# Mus musculus Tetratricopeptide repeat protein 4 (Ttc4)

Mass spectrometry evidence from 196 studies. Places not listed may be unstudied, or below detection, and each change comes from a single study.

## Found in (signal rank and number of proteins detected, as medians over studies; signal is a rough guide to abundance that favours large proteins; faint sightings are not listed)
* calvarial osteoblasts; #1300 of 4800 (1 study)
* spermatocytes; #1700 of 7000 (1 study)
* round spermatids; #1600 of 6100 (2 studies, 1400 to 1900)
* B16-F10 cells; #1800 of 7400 (1 study)
* E0771 cells; #1700 of 6000 (1 study)
* spermatogonia; #1900 of 5900 (2 studies, 1700 to 2100)
* pancreas; #2200 of 7900 (1 study)
* MII oocytes; #1900 of 5200 (2 studies, 1300 to 2600)
* late 1-cell embryo; #1900 of 5200 (2 studies, 1300 to 2600)
* primary myoblasts; #2100 of 6000 (1 study)
* ML-1 cells; #2300 of 7000 (1 study)
* late 2-cell embryo; #2000 of 5200 (2 studies, 1400 to 2700)
* activated splenocytes; #2000 of 5000 (1 study)
* pancreatic epithelial cells; #2100 of 5400 (1 study)
* anterior presomitic mesoderm; #2600 of 7500 (1 study)
* blastocyst; #2200 of 5200 (2 studies, 1700 to 2700)
* BV-2 cells; #2800 of 8100 (1 study)
* tenocytes; #2500 of 6200 (1 study)
* posterior presomitic mesoderm; #2700 of 7400 (1 study)
* CGR8 cells; #2500 of 6000 (1 study)
* pluripotent stem cells; #2600 of 7000 (1 study)
* somites; #2800 of 7500 (1 study)
* intestinal crypts; #2000 of 4100 (1 study)
* pancreatic cancer cells; #2700 of 7100 (1 study)
* embryo; #2400 of 5400 (2 studies, 2000 to 2800)
* induced regulatory T cells; #2000 of 3800 (1 study)
* NIH-3T3 cells; #2800 of 6800 (3 studies, 2200 to 4000)
* head; #2700 of 5800 (1 study)
* neocortex; #2500 of 5100 (1 study)
* immortalized bone marrow-derived macrophages; #2100 of 3500 (3 studies, 1800 to 4100)
* oocytes; #2200 of 3700 (3 studies, 1800 to 3700)
* MEF cells; #2600 of 5100 (1 study)
* primary neurons; #3500 of 9200 (1 study)
* embryonic stem cells; #2600 of 5000 (22 studies, middle half 2500 to 2900)
* spinal cord stem cell cultures; #3300 of 7700 (1 study)
* naive CD4+ T cells; #2400 of 4200 (2 studies, 2300 to 2500)
* testis; #3100 of 6600 (6 studies, 2000 to 4100)
* intestine; #3300 of 7600 (3 studies, 2400 to 3800)
* blood progenitor cells; #3500 of 8300 (1 study)
* visceral adipose tissue; #3600 of 8700 (1 study)
* lung adenocarcinoma cells; #2900 of 5500 (1 study)
* T cells; #3200 of 6800 (2 studies, 2800 to 3600)
* brown adipose tissue; #3200 of 6600 (2 studies, 2700 to 3600)
* B16 cells; #2900 of 5600 (1 study)
* activated CD4+ T cells; #2700 of 4800 (1 study)
* full-grown oocytes; #2300 of 3400 (1 study)
* hepatocytes; #3000 of 5800 (2 studies, 2400 to 3600)
* thymus; #3500 of 8000 (1 study)
* lymph node T cells; #3300 of 7000 (1 study)
* embryonic fibroblasts; #3300 of 6800 (14 studies, middle half 2800 to 4000)
* CD8+ T cells; #3300 of 6800 (9 studies, middle half 3100 to 4000)
* cerebral cortex; #3200 of 6500 (2 studies, 1700 to 4700)
* activated B cells; #3500 of 7800 (2 studies, 3400 to 3700)
* retinal progenitor cells; #2800 of 4700 (1 study)
* preCFU-E bone marrow progenitors; #2700 of 4400 (1 study)
* CD4+ T cells; #3400 of 7100 (6 studies, 2600 to 4200)
* cytotoxic T cells; #3300 of 6700 (4 studies, 3100 to 4100)
* colon epithelial cells; #3400 of 6800 (1 study)
* Ba/F3 cells; #3000 of 5300 (2 studies)
* ovary; #3700 of 7900 (1 study)
* CLU177 cells; #2700 of 4100 (1 study)
* muscle stem cells; #3500 of 6900 (1 study)
* subcutaneous adipose tissue; #4100 of 8700 (1 study)
* Hepa 1-6 cells; #3400 of 6100 (2 studies, 1800 to 5000)
* gastruloids; #3100 of 5000 (1 study)
* mini-oocytes; #3400 of 6000 (1 study)
* preMegE bone marrow progenitors; #2900 of 4200 (1 study)
* Neuro-2a cells; #3800 of 7200 (2 studies, 3500 to 4100)
* embryo head; #3900 of 7400 (1 study)
* striatum; #3300 of 5100 (1 study)
* C2C12 cells; #3600 of 6100 (2 studies, 3000 to 4300)
* astrocytes; #3700 of 6100 (1 study)
* Th2 cells; #4000 of 7200 (2 studies, 3900 to 4100)
* immortalized macrophages; #3300 of 4900 (1 study)
* B cells; #4000 of 7000 (2 studies, 3600 to 4300)
* midbrain; #3400 of 5100 (1 study)
* hepatoma cells; #4400 of 8600 (1 study)
* colon epithelium (Mus musculus with Citrobacter rodentium); #3800 of 6300 (1 study)
* bone marrow-derived macrophages; #4300 of 7800 (3 studies, 4000 to 4400)
* lung tumor; #3600 of 5500 (1 study)
* mast cells; #4000 of 6600 (1 study)
* pancreatic cancer organoids; #3500 of 5100 (1 study)
* liver; #4000 of 6500 (12 studies, middle half 3500 to 4800)
* hippocampus; #4000 of 6700 (2 studies, 3700 to 4400)
* MH22a cells; #3900 of 6300 (1 study)
* BMA3.1A7 cells; #3800 of 5500 (1 study)
* spinal cord; #4200 of 6900 (1 study)
* spleen; #4700 of 8100 (7 studies, 2700 to 5800)
* cultured microglia; #4400 of 7000 (1 study)
* liver sinusoidal endothelial cells; #4200 of 6500 (1 study)
* small intestine; #4400 of 6900 (1 study)
* IMG microglial cells; #4700 of 7700 (2 studies, 4600 to 4700)
* lung; #4700 of 7500 (4 studies, 2800 to 5500)
* kidney; #4500 of 6800 (7 studies, 1400 to 6000)
* cortical neurons; #4800 of 7700 (2 studies, 3900 to 5700)
* colon; #5300 of 9400 (2 studies, 5000 to 5700)
* femur; #4300 of 6200 (1 study)
* spinal cord macrophages; #5000 of 8400 (1 study)
* thalamus; #5200 of 8800 (1 study)
* thoracic aorta; #5100 of 7900 (1 study)
* brain; #5200 of 8100 (6 studies, 1000 to 5900)
* podocytes; #5000 of 7400 (1 study)
* microglia; #5000 of 7400 (3 studies, 3900 to 5400)
* MIN6 cells; #5500 of 8300 (1 study)
* kidney glomerulus; #5700 of 8800 (1 study)
* glomeruli; #6800 of 9700 (1 study)

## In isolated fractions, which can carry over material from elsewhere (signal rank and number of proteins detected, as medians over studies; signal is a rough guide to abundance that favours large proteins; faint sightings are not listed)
* embryonic stem cells, chromatin; #2000 of 7900 (1 study)

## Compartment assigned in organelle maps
* cytosol; E14TG2a cells

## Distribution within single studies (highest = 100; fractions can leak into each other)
* fractions of neural stem cells: cytosol 100, whole 55, nucleus 19

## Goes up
* primary B cells from mouse lymph nodes, activated in culture | LPS + IL-4 stimulation vs naive | 6.1× (n=3)
* B cells purified from lymph nodes of adult C57BL/6 mice | anti-IgM (40 h) vs naive | 1.6× (n=3)
* B cells purified from lymph nodes of adult C57BL/6 mice | anti-IgM + anti-CD40 (40 h) vs naive | 1.6× (n=3)
* B cells purified from lymph nodes of adult C57BL/6 mice | anti-IgM + anti-CD40 + IL-4 (40 h) vs naive | 1.6× (n=3)
* single pre-implantation mouse embryos | FOXO inhibitor vs none, both under mTOR inhibitor for 5 days | 2× (n=4)
* mouse embryonic fibroblasts and early iPSC colonies during reprogramming with Yamanaka factors | day 3 vs day 0 of reprogramming, wild-type | 1.7× (n=3)
* mouse embryonic fibroblasts and early iPSC colonies during reprogramming with Yamanaka factors | day 3 vs day 0 of reprogramming, CYLD-deficient | 1.8× (n=3)
* epiblast-like cells differentiated for 48 h from mouse J1 embryonic stem cells vs naive mouse J1 embryonic stem cells cultured in 2i/LIF | epiblast-like cells (48 h differentiation) vs naive embryonic stem cells, both wild type | 1.9× (n=3)
* intestinal epithelial cells isolated from the colon of mice | wild-type Citrobacter rodentium infection vs uninfected | 1.4× (n=2)
* cytoplasmic fraction of livers from 3-month-old C57BL/6 mice | hepatocyte-specific Atg7 knockout vs control | 2.6×
* allograft tumors of mouse melanoma cells grown in C57BL/6 mice | Ndufs4 knockout vs non-targeting control | 1.3× (n=4)
* mouse NIH-3T3 fibroblasts | valinomycin vs vehicle | 7.5× (n=3)
* oocytes isolated from mouse ovaries | postnatal day 5 vs day 2 | 1.6× (n=6)
* subcutaneous white adipose tissue of male C57BL/6J mice | cold (5 °C) vs thermoneutral (30 °C), 3 weeks | 1.7× (n=5)

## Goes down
* primary B cells from mouse lymph nodes, activated in culture | rapamycin vs no rapamycin, both with anti-IgM + anti-CD40 + IL-4 | 1.9× (n=3)
* mouse embryonic fibroblasts and early iPSC colonies during reprogramming with Yamanaka factors | CYLD-deficient vs wild-type, day 3 of reprogramming | 2.1× (n=3)
* mouse embryonic fibroblasts and early iPSC colonies during reprogramming with Yamanaka factors | CYLD-deficient vs wild-type, day 4 of reprogramming | 1.9× (n=3)
* hippocampus of 10-week-old male mice | CMTR1 conditional knockout (Emx1-Cre) vs wild type | 1.4× (n=4)
* whole lenses of postnatal day 30 C57BL/6J mice vs whole lenses of postnatal day 1 C57BL/6J mice | postnatal day 30 vs postnatal day 1, wild type | 1.6× (n=3)
* cytoplasmic fraction of livers from 3-month-old C57BL/6 mice | p62 T352A knock-in vs p62 wild type, both with hepatocyte Atg7 knockout | 2.6×
* mouse embryonic fibroblast (MEF) cells | osmotic stress (sucrose 450 mosm/L, 24 h) vs control medium, both mock transfected | 1.7× (n=5)
* oocytes isolated from mouse ovaries | postnatal day 15 vs day 10 | 1.5× (n=6)
* oocytes isolated from mouse ovaries | postnatal day 21 vs day 15 | 1.8× (n=6)
* primary hepatocytes isolated from liver of adult male C57BL/6NTac mice and 2D-cultured vs liver of adult male C57BL/6NTac mice | 24 h 2D culture of primary hepatocytes vs whole liver | 1.9× (n=8)
* right ventricle of mice | Pkp2 conditional knockout vs control | 2.1× (n=5)
* spleen of C57BL/6J mice | 4 weeks vs 1 week of age | 1.7× (n=10)
* testes of adult mice | Mov10l1 conditional knockout vs littermate control | 1.8× (n=5)
* testes of postnatal day 14 mice | Stra8-Cre Rnu11 (U11 snRNA) knockout vs control | 1.5× (n=3)

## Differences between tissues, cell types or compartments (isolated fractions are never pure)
* Mus musculus | kidney vs brain | 1.4× lower (n=2)
* mouse neural stem cells | nucleus vs whole cell input | 2.7× lower (n=4)
* mouse neural stem cells | nucleus vs cytosol | 5.5× lower (n=4)

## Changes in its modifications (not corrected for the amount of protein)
* S237 phosphorylation (Q8R3H9): Erk1-knockout, Erk2-null mouse embryonic stem cells expressing analogue-sensitive Erk2 Q103A and inducible cRAF-ErT2 | 4OHT induction of cRAF-ErT2 (2 h) vs non-induced, both with DMSO | 1.5× higher (n=3)
* S51 phosphorylation (Q8R3H9): mouse NMuMG mammary epithelial cells stably expressing the indicated construct | Fgfr2 lacking exon 18 fused to Bicc1 vs full-length Fgfr2 fused to Bicc1 | 1.5× lower (n=3)
* Y129 phosphotyrosine (Q8R3H9): mouse NMuMG mammary epithelial cells stably expressing the indicated construct | Fgfr2 lacking exon 18 vs full-length Fgfr2 | 1.7× lower (n=3)